Title: Coa5 cytochrome C oxidase assembly factor 5, Rattus norvegicus

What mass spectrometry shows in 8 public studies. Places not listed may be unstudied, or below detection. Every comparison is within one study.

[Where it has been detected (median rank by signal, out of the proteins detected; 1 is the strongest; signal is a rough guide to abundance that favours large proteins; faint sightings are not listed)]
- right ventricle — rank 2300 of 5300 (1 study)
- left ventricle — rank 2300 of 5400 (1 study)
- heart — rank 2300 of 4400 (3 studies, 1300 to 4000)
- nucleus accumbens — rank 3200 of 4600 (1 study)
- right atrium — rank 3700 of 5700 (1 study)
- hippocampus — rank 4200 of 6800 (2 studies, 3100 to 5400)

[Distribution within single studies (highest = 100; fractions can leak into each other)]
- left ventricle 100, right ventricle 96, right atrium 34, left atrium 14

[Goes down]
- Tbx18 transduction vs GFP transduction — neonatal rat ventricular myocytes in culture — 1.9-fold (n=5)

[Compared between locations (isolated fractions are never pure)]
- left atrium vs left ventricle — heart tissue of rats — 5.9-fold lower (n=3)
- right atrium vs right ventricle — heart tissue of rats — 2.9-fold lower (n=3)